**SH3 and multiple ankyrin repeat domains protein 1 (Shank1) in Rattus norvegicus**

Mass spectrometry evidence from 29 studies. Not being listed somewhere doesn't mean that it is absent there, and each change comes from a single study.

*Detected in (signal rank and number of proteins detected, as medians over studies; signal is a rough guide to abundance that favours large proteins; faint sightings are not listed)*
• cerebellum molecular layer	#390 of 5100 (1 study)
• medial prefrontal cortex	#460 of 4500 (1 study)
• lateral septum	#550 of 3800 (1 study)
• visual cortex	#490 of 1900 (1 study)
• cerebellar white matter	#780 of 4900 (1 study)
• hippocampus	#820 of 4400 (9 studies, middle half 720 to 1000)
• cerebral cortex	#1000 of 3900 (1 study)
• neocortex	#1100 of 3300 (1 study)
• frontal cortex	#1500 of 5800 (2 studies, 580 to 2400)
• brain	#1300 of 3500 (5 studies, 1000 to 1600)
• medial amygdala	#1600 of 4500 (1 study)
• nucleus accumbens	#2200 of 5900 (2 studies, 2000 to 2500)
• spinal cord	#4300 of 6200 (3 studies, 2800 to 4400)
• INS-1E cells	#5500 of 10000 (1 study)

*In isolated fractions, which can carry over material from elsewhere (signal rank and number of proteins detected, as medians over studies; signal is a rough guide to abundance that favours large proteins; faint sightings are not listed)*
• forebrain, postsynaptic density lattice	#98 of 360 (1 study)
• frontal cortex, synaptosomes	#430 of 6700 (1 study)
• prefrontal cortex, synaptosomes	#280 of 1800 (1 study)
• INS-1E cells, nucleus	#2200 of 9300 (1 study)

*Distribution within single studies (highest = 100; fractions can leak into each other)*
• fractions of INS-1E cells: nucleus 100, cytoplasm 23, whole 19, membranes 12

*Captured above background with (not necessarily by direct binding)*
• GST-14-3-3 epsilon pull-downs from cortical neuron lysate of embryonic rats; wild-type 14-3-3 pull-down vs K49E mutant 14-3-3 pull-down, both with vehicle: quantified only in WT vehicle (n=3)

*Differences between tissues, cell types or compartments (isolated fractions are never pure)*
• Rattus norvegicus INS-1E cells; membrane fraction vs total lysate: 1.7x lower (n=3)
• Rattus norvegicus INS-1E cells; nucleus vs total lysate: 5.1x higher (n=3)
• Rattus norvegicus; liver vs brain: quantified only in brain (n=8, technical repeats)